# Clostridioides difficile CD630_07280 CO-methylating acetyl-CoA synthase

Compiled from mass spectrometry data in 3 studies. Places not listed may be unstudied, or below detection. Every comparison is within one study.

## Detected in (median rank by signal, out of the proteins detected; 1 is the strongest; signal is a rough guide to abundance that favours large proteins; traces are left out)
cultured cells [#730 of 1700 (2 studies, 530 to 930)]
cultured cells (Clostridioides difficile with Agathobacter rectalis) [#800 of 1700 (1 study)]

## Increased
spores vs vegetative cells [spores of Clostridioides difficile 630 vs vegetative cells of Clostridioides difficile 630 grown in culture]: 120-fold (n=3)

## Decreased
co-culture with Agathobacter rectalis vs mono-culture [Clostridioides difficile 630 grown anaerobically in mGAM medium]: 1.9-fold (n=4)